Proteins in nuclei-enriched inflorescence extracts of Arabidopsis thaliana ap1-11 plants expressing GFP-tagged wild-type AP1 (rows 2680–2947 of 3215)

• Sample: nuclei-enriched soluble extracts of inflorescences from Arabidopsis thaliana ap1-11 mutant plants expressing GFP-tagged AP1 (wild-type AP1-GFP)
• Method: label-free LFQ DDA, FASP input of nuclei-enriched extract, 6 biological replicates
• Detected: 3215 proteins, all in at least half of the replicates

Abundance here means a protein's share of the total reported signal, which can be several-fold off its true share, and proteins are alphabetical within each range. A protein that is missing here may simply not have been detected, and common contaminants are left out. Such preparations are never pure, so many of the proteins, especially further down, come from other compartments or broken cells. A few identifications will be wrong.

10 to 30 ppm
3beta-hydroxysteroid-dehydrogenase/decarboxylase isoform 3 (3BETAHSD/D3) [A9X4U2]: known location: endoplasmic reticulum; Choline/ethanolaminephosphotransferase 1 (AAPT1) [O82567]: known location: membrane; Protein ACTIVITY OF BC1 COMPLEX KINASE 1, chloroplastic (ABC1K1) [Q8RWG1]: known location: plastid and chloroplast; Calcium-transporting ATPase 1 (ACA1) [Q37145]: known location: plastid and chloroplast; Calcium-transporting ATPase 4, plasma membrane-type (ACA4) [O22218]: known location: vacuole; ATPase 4, plasma membrane-type (AHA4) [Q9SU58]: known location: cell membrane; Acetolactate synthase small subunit 2, chloroplastic (AHASS2) [Q9FFF4]: known location: plastid and chloroplast; Bifunctional aspartokinase/homoserine dehydrogenase 1, chloroplastic (AKHSDH1) [Q9SA18]: known location: plastid and chloroplast; PHD finger protein ALFIN-LIKE 4 (AL4) [O81488]: known location: nucleus; Aminoaldehyde dehydrogenase ALDH10A8, chloroplastic (ALDH10A8) [Q9S795]: known location: cytoplasm and plastid; THO complex subunit 4C (ALY3) [Q94EH8]: known location: nucleus and nucleoplasm; THO complex subunit 4D (ALY4) [Q6NQ72]: known location: nucleus and nucleoplasm; Ammonium transporter 1 member 4 (AMT1-4) [Q9SVT8]: known location: cell membrane; Ammonium transporter 2 (AMT2) [Q9M6N7]: known location: cell membrane; AP-1 complex subunit mu-2 (AP1M2) [O22715]: known location: Golgi and early endosome membrane; Acclimation of photosynthesis to environment (APE1) [A0A219HZL6]; Pumilio homolog 23 (APUM23) [Q9C552]: known location: nucleus and nucleolus; Organic solute transporter ostalpha protein (DUF300) (At1g11200) [F4I7E7]; Cyclin-dependent kinase-like protein (At1g12330) [Q9LNB2]; B-block binding subunit of TFIIIC (At1g17450) [F4I7J9]; Probable methyltransferase PMT28 (At1g19430) [Q9LN50]: known location: Golgi; Exostosin family protein (At1g21480) [F4HY10]; At1g24240/F3I6_17 (At1g24240) [O48691]; Pentatricopeptide repeat-containing protein At1g26460, mitochondrial (At1g26460) [Q9FZD1]: known location: mitochondrion; Transmembrane emp24 domain-containing protein p24delta9 (At1g26690) [Q9LQY3]: known location: endoplasmic reticulum and Golgi; Probable transcription factor At1g44810 (At1g44810) [Q9LPF0]; BOS complex subunit TMEM147 (At1g47640) [Q9SX96]; Serine-threonine kinase receptor-associated protein (At1g52730) [Q9SSS7].
Arginine--tRNA ligase, cytoplasmic (At1g66530) [Q9C713]: known location: cytoplasm and cytosol; non-specific serine/threonine protein kinase (At1g66940) [A0A1P8AVN7]; Translation initiation factor eIF2B subunit alpha (At1g72340) [A0A1P8AVS2]; Nascent polypeptide-associated complex subunit beta (At1g73230) [Q9CAT7]; Methylthioribose-1-phosphate isomerase (At2g05830) [Q9ZUG4]: known location: cytoplasm and nucleus; Expressed protein (At2g26680) [O48783]; Presenilin-like protein At2g29900 (At2g29900) [Q9SIK7]: known location: endoplasmic reticulum and Golgi; DCD (Development and Cell Death) domain protein (At2g32910) [F4IUS3]; Apoptosis inhibitory protein 5 (API5) (At2g34040) [O22957]; Alpha/beta-Hydrolases superfamily protein (At2g36290) [Q9SJM9]; dolichyl-phosphate beta-glucosyltransferase (At2g39630) [Q9SLN0]; At2g46230/T3F17.12 (At2g46230) [O82346]; D-xylose-proton symporter-like 1 (At3g03090) [Q8L6Z8]: known location: membrane; REF/SRPP-like protein At3g05500 (At3g05500) [Q9MA63]; FKBP-type peptidyl-prolyl cis-trans isomerase (At3g12345) [Q9LHH3]; AT3g15090/K15M2_24 (At3g15090) [Q9LK96]; Sucrase/ferredoxin-like family protein (At3g27570) [F4IWK4]; Mediator of RNA polymerase II transcription subunit-like protein, putative (DUF1216) (At3g28820) [Q9LH92]; Nicastrin (At3g52640/At3g52650) [Q8GUM5]: known location: membrane; At3g55600 (At3g55600) [Q6NKR3]; Large ribosomal subunit protein mL43 (At3g59650) [F4J9E4]; Protein STICHEL-like 3 (At4g18820) [F4JRP0]; At4g23490/F16G20_190 (At4g23490) [Q8H0S2]; AT4G23670 protein (At4g23670) [Q9SUR0]; AT4g23680/F9D16_150 (At4g23680) [Q9SUQ9]; Probable pyruvate kinase, cytosolic isozyme (At4g26390) [O65595]: known location: cytoplasm and cytosol; GDSL esterase/lipase At4g28780 (At4g28780) [Q9SVU5]: known location: secreted; Prolyl carboxypeptidase like protein (At4g36195) [Q94CC6].
AT4g39150/T22F8_50 (At4g39150) [Q9T024]; Phenylalanine--tRNA ligase alpha subunit, cytoplasmic (At4g39280) [Q9T034]: known location: cytoplasm and cytosol; At5g10060 (At5g10060) [Q8GUK8]; 3-hydroxyacyl-[acyl-carrier-protein] dehydratase (At5g10160) [Q9LX13]; Auxin-responsive GH3 family protein (At5g13380) [F4K2J6]; Eukaryotic translation initiation factor 3 subunit D (At5g44320) [Q9FKV6]; NADH dehydrogenase [ubiquinone] 1 beta subcomplex subunit 8, mitochondrial (At5g47570) [Q9FGK0]: known location: mitochondrion; Vitellogenin-like protein (At5g49100) [Q9FH24]; Alpha/beta-Hydrolases superfamily protein (At5g49950) [Q9LTX5]; E3 ubiquitin-protein ligase listerin (At5g58410) [Q9FGI1]: known location: cytoplasm and cytosol; Protein kinase superfamily protein (ATATH8) [O80962]; AT3g18370/MYF24_8 (ATSYTF) [Q93ZM0]; Lipoamide acyltransferase component of branched-chain alpha-keto acid dehydrogenase complex, mitochondrial (BCE2) [Q9M7Z1]: known location: mitochondrion; Beta-adaptin-like protein C (BETAC-AD) [O81742]: known location: Golgi and cytoplasmic vesicle; Bax inhibitor 1 (BI-1) [Q9LD45]: known location: endoplasmic reticulum; Is a member of the PF|00364 Biotin-requiring enzymes family (BLP1) [Q8VZ68]; TATA-binding protein-associated factor BTAF1 (BTAF1) [B5BT18]: known location: nucleus; bZIP transcription factor 16 (BZIP16) [Q501B2]: known location: nucleus; Callose synthase 5 (CALS5) [Q3B724]: known location: cell membrane; Cytochrome b5 isoform A (CB5-A) [Q9FDW8]: known location: plastid and chloroplast; DUF21 domain-containing protein At4g14240 (CBSDUF1) [Q67XQ0]: known location: membrane; DUF21 domain-containing protein At4g14230 (CBSDUF2) [Q4V3C7]: known location: membrane; Cell division control protein 48 homolog B (CDC48B) [Q9ZPR1]: known location: nucleus and cytoplasm; Phosphatidate cytidylyltransferase 2 (CDS2) [O49639]: known location: membrane; Endoglucanase 1 (CEL2) [Q9SRX3]: known location: secreted; Protein ECERIFERUM 26-like (CER26L) [Q9LIS1]; Magnesium protoporphyrin IX methyltransferase, chloroplastic (CHLM) [Q9SW18]: known location: plastid and chloroplast; ESCRT-related protein CHMP1B (CHMP1B) [Q9SSM4]: known location: cytoplasm and endosome membrane.
Probable methyltransferase At1g29790 (CLSC5) [Q8RWB7]: known location: Golgi; Conserved oligomeric Golgi complex subunit 6 (COG6) [Q6NMI3]: known location: Golgi; Conserved oligomeric Golgi complex subunit 8 (COG8) [Q84K25]: known location: Golgi; 20 kDa chaperonin, chloroplastic (CPN20) [O65282]: known location: plastid and chloroplast; Chaperonin 60 subunit beta 3, chloroplastic (CPN60B3) [C0Z361]: known location: plastid and chloroplast; Caffeoylshikimate esterase (CSE) [Q9C942]: known location: cell membrane; COP9 signalosome complex subunit 2 (CSN2) [Q8W207]: known location: cytoplasm and nucleus; Citrate synthase 5, mitochondrial (CSY5) [Q9M1D3]: known location: mitochondrion; Cullin-4 (CUL4) [Q8LGH4]: known location: nucleus; Pre-mRNA-splicing factor ATP-dependent RNA helicase DEAH7 (CUV) [F4K2E9]: known location: nucleus; Fructose-1,6-bisphosphatase, cytosolic (CYFBP) [Q9MA79]: known location: cytoplasm and nucleus; Peptidyl-prolyl cis-trans isomerase CYP20-1 (CYP20-1) [Q9SP02]: known location: endoplasmic reticulum and secreted; Cytochrome P450 71B28 (CYP71B28) [Q9SAE3]: known location: membrane; DDB1- and CUL4-associated factor homolog 1 (DCAF1) [Q9M086]: known location: nucleus; Large ribosomal subunit protein mL46 (DECOY) [Q8L7U3]; NAD-capped RNA hydrolase DXO1 (DXO1) [Q8RY73]: known location: cytoplasm and nucleus; YTH domain-containing protein ECT3 (ECT3) [F4K1Z0]: known location: cytoplasm; Ethylene-insensitive protein 2 (EIN2) [Q9S814]: known location: endoplasmic reticulum and nucleus; Protein EMBRYO DEFECTIVE 514 (EMB514) [Q8L557]: known location: nucleus; Early nodulin-like protein 5 (ENODL5) [Q9LII0]: known location: cell membrane; Early nodulin-like protein 6 (ENODL6) [Q4PSZ8]: known location: cell membrane; Ubiquitin-like-specific protease ESD4 (ESD4) [Q94F30]: known location: nucleus; Exocyst complex component EXO70B1 (EXO70B1) [Q9FGH9]: known location: cytoplasmic vesicle and phagosome; F1C9.29 protein (F1C9.29) [Q9S7R2]; At1g53640/F22G10.8 (F22G10.8) [Q9C8L9]; Late embryogenesis abundant (LEA) hydroxyproline-rich glycoprotein family (F22O6_150) [Q9SVC8]; Fatty-acid-binding protein 1 (FAP1) [Q9M1X2]: known location: plastid and chloroplast; Fatty acyl-CoA reductase 3 (FAR3) [Q93ZB9]: known location: endoplasmic reticulum.
Fructose-bisphosphate aldolase 5, cytosolic (FBA5) [O65581]: known location: cytoplasm and cytosol; Polycomb group protein FERTILIZATION-INDEPENDENT ENDOSPERM (FIE) [Q9LT47]: known location: nucleus; FIP1[V]-like protein (FIPS5) [F4KDH9]: known location: nucleus; Probable transmembrane GTPase FZO-like, chloroplastic (FZL) [Q1KPV0]: known location: plastid and chloroplast; Galactokinase (GAL1) [Q9SEE5]; Hexosyltransferase GAUT11 (GAUT11) [Q949Q1]: known location: Golgi; Glycerophosphodiester phosphodiesterase GDPD5 (GDPD5) [Q9C907]: known location: secreted and cell wall; LRR receptor-like serine/threonine-protein kinase GHR1 (GHR1) [C0LGQ9]: known location: cell membrane; Ribosomal protein S21 family protein (GHS1) [A0A1I9LRJ3]; Inactive GDSL esterase/lipase-like protein 23 (GLL23) [Q8W4H8]: known location: endoplasmic reticulum; ARF guanine-nucleotide exchange factor GNL1 (GNL1) [Q9FLY5]: known location: cytoplasm and cytosol; Glutathione S-transferase U20 (GSTU20) [Q8L7C9]: known location: nucleus and cytoplasm; Putative glycosyltransferase 7 (GT7) [O81007]: known location: Golgi; Trihelix transcription factor GTL1 (GTL1) [Q9C882]: known location: nucleus; E3 ubiquitin-protein ligase HAKAI homolog (HAKAI) [Q9LFC0]: known location: nucleus and nucleoplasm; Beta-hexosaminidase 1 (HEXO1) [A7WM73]: known location: vacuole; Heat shock protein 90-4 (HSP90-4) [O03986]: known location: cytoplasm; Hexokinase-3 (HXK3) [Q9LPS1]: known location: mitochondrion; Interactor of constitutive active ROPs 3 (ICR3) [Q9LSS5]; Protein indeterminate-domain 5, chloroplastic (IDD5) [Q9ZUL3]: known location: plastid and chloroplast; Probable leucine-rich repeat receptor-like protein kinase IMK3 (IMK3) [C0LGP9]: known location: cell membrane; Lysine-specific demethylase JMJ14 (JMJ14) [Q8GUI6]: known location: nucleus and nucleoplasm; SNARE-interacting protein KEULE (KEU) [Q9C5X3]: known location: cytoplasm and membrane; Kinesin-like protein KIN-5C (KIN5C) [P82266]: known location: cytoplasm and cytoskeleton; Leucine aminopeptidase 2, chloroplastic (LAP2) [Q944P7]: known location: plastid and chloroplast; GTPase LSG1-1 (LSG1-1/LSG1-2) [Q9SHS8]: known location: cytoplasm; MAP3K epsilon protein kinase 1 (M3KE1) [Q9LJD8]: known location: cytoplasm and cytoskeleton; DNA replication licensing factor MCM3 (MCM3) [Q9FL33]: known location: nucleus.
ESSS subunit of NADH:ubiquinone oxidoreductase (Complex I) protein (MHK10.3) [Q9SLC8]; Double-strand break repair protein MRE11 (MRE11) [Q9XGM2]: known location: nucleus and chromosome; Superoxide dismutase [Mn] 1, mitochondrial (MSD1) [O81235]: known location: mitochondrion; Monosaccharide-sensing protein 1 (MSSP1) [Q96290]: known location: vacuole; NAD-dependent malic enzyme 1, mitochondrial (NAD-ME1) [Q9SIU0]: known location: mitochondrion; Aspartic proteinase NANA, chloroplast (NANA) [Q9LTW4]: known location: plastid and chloroplast; Nicotinate phosphoribosyltransferase 2 (NAPRT2) [Q84WV8]; Tetratricopeptide repeat (TPR)-like superfamily protein (NASP) [Q94K88]; Nucleobase-ascorbate transporter 12 (NAT12) [Q3E7D0]: known location: cell membrane; Aquaporin NIP1-2 (NIP1-2) [Q8LFP7]: known location: membrane; 60S ribosomal export protein NMD3 (NMD3) [Q9SI58]; Phosphoethanolamine N-methyltransferase 2 (NMT2) [Q944H0]: known location: cytoplasm; Metal transporter Nramp3 (NRAMP3) [Q9SNV9]: known location: vacuole; DNA-directed RNA polymerases II, IV and V subunit 8B (NRPB8B) [Q9M1A8]: known location: nucleus; DNA-directed RNA polymerase V subunit 7 (NRPE7) [A6QRA1]: known location: nucleus; Protein OBERON 4 (OBE4) [Q84TI3]: known location: nucleus; Outer envelope pore protein 21A, chloroplastic (OEP21A) [Q6ID99]: known location: plastid and etioplast membrane; Outer envelope protein 64, mitochondrial (OM64) [F4KCL7]: known location: mitochondrion; Organellar oligopeptidase A, chloroplastic/mitochondrial (OOP) [Q94AM1]: known location: mitochondrion and plastid; Oligopeptide transporter 3 (OPT3) [O23482]: known location: membrane; Co-chaperone protein p23-1 (P23-1) [Q8L7U4]: known location: cytoplasm and nucleus; Probable prolyl 4-hydroxylase 10 (P4H10) [F4JZ24]: known location: endoplasmic reticulum; Proteasome subunit alpha type-5-A (PAE1) [O81149]: known location: cytoplasm and nucleus; Tryptophan RNA-binding attenuator protein-like protein (PAWH2) [Q8RXM5]; Phosphoenolpyruvate carboxykinase (ATP) 1 (PCK1) [Q9T074]: known location: cytoplasm; Pyruvate decarboxylase 1 (PDC1) [O82647]; Sister chromatid cohesion protein PDS5 homolog D (PDS5D) [A8MRD9]: known location: nucleus; Peroxisome biogenesis protein 22 (PEX22) [Q9LSX7]: known location: peroxisome.
Phosphate transporter PHO1 homolog 5 (PHO1-H5) [Q6R8G5]: known location: cell membrane; Protein PHOTOPERIOD-INDEPENDENT EARLY FLOWERING 1 (PIE1) [Q7X9V2]: known location: nucleus; non-specific serine/threonine protein kinase (PK3) [O04265]; Type III polyketide synthase A (PKSA) [O23674]: known location: endoplasmic reticulum; Malate dehydrogenase 2, peroxisomal (PMDH2) [Q9ZP05]: known location: peroxisome; Pectinesterase 31 (PME31) [Q9LVQ0]; Putative pectinesterase/pectinesterase inhibitor 43 (PME43) [O23447]: known location: secreted and cell wall; Protein arginine N-methyltransferase 1.5 (PMRT15) [Q8GWT4]: known location: cytoplasm; DNA primase (POLA3) [F4JZZ1]; DNA polymerase delta catalytic subunit (POLD1) [Q9LVN7]: known location: nucleus; Protochlorophyllide reductase C, chloroplastic (PORC) [O48741]: known location: plastid and chloroplast; Putative potassium transporter 12 (POT12) [O80739]: known location: cell membrane; Serine/threonine-protein phosphatase PP2A-2 catalytic subunit (PP2A2/PP2A1) [Q07098]: known location: cytoplasm and cytosol; Soluble inorganic pyrophosphatase 2 (PPA2) [P21216]: known location: cytoplasm; Photosystem I reaction center subunit psaK, chloroplastic (PSAK) [Q9SUI5]: known location: plastid and chloroplast; Mitochondrial uncoupling protein 5 (PUMP5) [Q9SJY5]: known location: mitochondrion; Adenylosuccinate synthetase, chloroplastic (PURA) [Q96529]: known location: plastid and chloroplast; Ras-related protein RABA2a (RABA2A) [O04486]: known location: endosome membrane and Golgi; Rhomboid-like protein 20 (RBL20) [Q9LET3]: known location: membrane; DNA repair protein recA homolog 1, chloroplastic (RECA) [Q39199]: known location: plastid and chloroplast; Lysine-specific demethylase REF6 (REF6) [Q9STM3]: known location: nucleus; DEAD-box ATP-dependent RNA helicase 39 (RH39) [Q56X76]; DEAD-box ATP-dependent RNA helicase 40 (RH40) [Q9SQV1]: known location: nucleus; Trafficking protein particle complex subunit-like protein (ROG2) [F4JXM9]; Probable ribose-5-phosphate isomerase 3, chloroplastic (RPI3) [Q9S726]: known location: plastid and chloroplast; Large ribosomal subunit protein bL28c (RPL28) [O22795]: known location: plastid and chloroplast; Large ribosomal subunit protein eL32y (RPL32B) [Q9FHG2]; Large ribosomal subunit protein uL29w (RPL35D) [Q9LZ41].
Large ribosomal subunit protein eL39z/eL39x (RPL39A) [P51424]; 26S proteasome non-ATPase regulatory subunit 1 homolog B (RPN2B) [Q9MAT0]; Ribosomal RNA-processing 7 protein (RRP7) [A0A1P8BGF0]; Stearoyl-[acyl-carrier-protein] 9-desaturase 1, chloroplastic (S-ACP-DES1) [Q9LF04]: known location: plastid and chloroplast; SAC3 family protein B (SAC3B) [F4JAU2]: known location: nucleus; Probable phosphoinositide phosphatase SAC9 (SAC9) [Q7XZU0]; Sister chromatid cohesion protein SCC2 (SCC2) [A5HEI1]: known location: nucleus and chromosome; DENN domain and WD repeat-containing protein SCD1 (SCD1) [Q8RXA7]: known location: cell membrane and cytoplasmic vesicle; Developmental protein SEPALLATA 3 (SEP3) [O22456]: known location: nucleus; Transcriptional corepressor SEUSS (SEU) [Q8W234]: known location: nucleus and nucleoplasm; Protein SAWADEE HOMEODOMAIN HOMOLOG 2 (SHH2) [Q8RWJ7]: known location: nucleus; Monocopper oxidase-like protein SKU5 (SKU5) [Q9SU40]: known location: secreted and cell wall; Binding protein (SMEK1) [F4JC31]; Spermidine synthase 1 (SPDSYN1/SPDSYN2) [Q9ZUB3]; Probable sucrose-phosphatase 2 (SPP2) [Q9SJ66]; Serine/arginine-rich splicing factor SR30 (SR30) [Q9XFR5]: known location: nucleus and nucleoplasm; Protein STRUBBELIG-RECEPTOR FAMILY 7 (SRF7) [Q9LUL4]: known location: membrane; Protein STRICTOSIDINE SYNTHASE-LIKE 13 (SSL13) [Q9M1B4]: known location: vacuole; Rhodanese-like domain-containing protein 11, chloroplastic (STR11) [Q0WWT7]: known location: plastid and chloroplast; GroES-like zinc-binding alcohol dehydrogenase family protein (T5P19_110) [Q9LXZ4]; Protein TRIGALACTOSYLDIACYLGLYCEROL 1, chloroplastic (TGD1) [Q8L4R0]: known location: plastid and chloroplast; THO complex subunit 3 (THO3) [Q9FKT5]: known location: nucleus; Mitochondrial import inner membrane translocase subunit TIM17-2 (TIM17-2) [Q9SP35]: known location: mitochondrion; Serine/threonine-protein kinase TIO (TIO) [Q2QAV0]: known location: cytoplasm and cytoskeleton; Putative kinase-like protein TMKL1 (TMKL1) [P33543]: known location: membrane; Mitochondrial import receptor subunit TOM6 homolog (TOM6) [Q9XIA7]: known location: mitochondrion; DNA topoisomerase 2 (TOP2) [P30182]; Ubiquitin carboxyl-terminal hydrolase (UCH1) [Q9FFF2]: known location: nucleus and cytoplasm.
Ubiquitin carboxyl-terminal hydrolase 2 (UCH2) [O04482]: known location: nucleus and cytoplasm; Flavonol-3-O-rhamnosyltransferase (UGT78D1) [Q9S9P6]; Vesicle-associated membrane protein 713 (VAMP713) [Q9LFP1]: known location: vacuole and prevacuolar compartment membrane; 3-oxo-Delta(4,5)-steroid 5-beta-reductase (VEP1) [Q9STX2]; Sequence-specific DNA binding transcription factor (VFP5) [F4K0Q7]; V-type proton ATPase subunit G2 (VHA-G2) [O82629]: known location: vacuole; WD repeat-containing protein VIP3 (VIP3) [Q9SZQ5]: known location: nucleus and cytoplasm; Protein LEO1 homolog (VIP4) [Q9FNQ0]: known location: nucleus; Villin-5 (VLN5) [Q9LVC6]: known location: cytoplasm and cytoskeleton; Wax ester synthase/diacylglycerol acyltransferase 1 (WSD1) [Q93ZR6]: known location: cell membrane and endoplasmic reticulum.

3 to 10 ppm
Protein ACTIVITY OF BC1 COMPLEX KINASE 7, chloroplastic (ABC1K7) [B9DGY1]: known location: plastid and chloroplast; ATP sulfurylase 2 (APS2) [Q43870]: known location: plastid and chloroplast; ADP-ribosylation factor 3 (ARF3) [P40940]: known location: Golgi; At1g60560/F8A5_10 (At1g60560) [Q8RY56]; Histone H2B.3 (At2g28720) [Q9SI96]: known location: nucleus and chromosome; Putative metallophosphoesterase At3g03305 (At3g03305) [Q0WVZ1]: known location: membrane; UNC93-like protein 3 (At3g09470) [Q94AA1]: known location: membrane; Calcineurin b subunit (Protein phosphatase 2b regulatory subunit)-like protein (At3g18430) [Q9LS47]; AAA-type ATPase family protein / ankyrin repeat family protein (At3g24530) [Q9C5C7]; Expp1 protein (At3g44150) [Q8VZ18]; DNAJ heat shock family protein (At5g01390) [Q9M034]; At5g13560 (At5g13560) [Q8GY46]; Calcium-binding EF hand family protein (ATEH1) [Q9LM78]; Serine/threonine-protein kinase ATM (ATM) [Q9M3G7]: known location: nucleus; ATP-dependent Clp protease proteolytic subunit 4, chloroplastic (CLPP4) [Q94B60]: known location: plastid and chloroplast; Coproporphyrinogen-III oxidase 1, chloroplastic (CPX1) [Q9LR75]: known location: plastid and chloroplast; FLUCTUATING-LIGHT-ACCLIMATION protein 1, chloroplastic (FLAP1) [Q8RWI0]: known location: plastid and chloroplast; ATP-dependent zinc metalloprotease FTSH 10, mitochondrial (FTSH10) [Q8VZI8]: known location: mitochondrion; GrpE protein homolog (grpE) [Q9XQC7]; Receptor-like protein kinase HERK 1 (HERK1) [Q9LX66]: known location: cell membrane; Protein HIRA (HIRA) [Q9LXN4]: known location: nucleus and nucleolus; Protein LIKE COV 2 (LCV2) [Q9C8C1]: known location: membrane; 65-kDa microtubule-associated protein 2 (MAP65-2) [Q8LEG3]: known location: nucleus and cytoplasm.
5'-methylthioadenosine nucleosidase (MTN1) [Q9T0I8]; N-terminal acetyltransferase B complex auxiliary subunit NAA25 (NAA25) [F4KEY9]: known location: cytoplasm; NADP-dependent malic enzyme 2 (NADP-ME2) [Q9LYG3]: known location: cytoplasm; Protein NRT1/ PTR FAMILY 4.7 (NPF4.7) [Q9FM20]: known location: membrane; Protein OBERON 1 (OBE1) [Q9S736]: known location: nucleus and nucleoplasm; Auxin efflux carrier component 7 (PIN7) [Q940Y5]: known location: cell membrane; Disease resistance protein RPP8 (RPP8) [Q8W4J9]: known location: cell membrane; Exocyst complex component SEC15A (SEC15A) [Q9LXX6]: known location: cytoplasm and cytosol; Squalene epoxidase 3 (SQE3) [Q8VYH2]: known location: membrane; Starch synthase 2, chloroplastic/amyloplastic (SS2) [Q9MAC8]: known location: plastid and chloroplast; Sterol 3-beta-glucosyltransferase UGT80A2 (UGT80A2) [Q9M8Z7].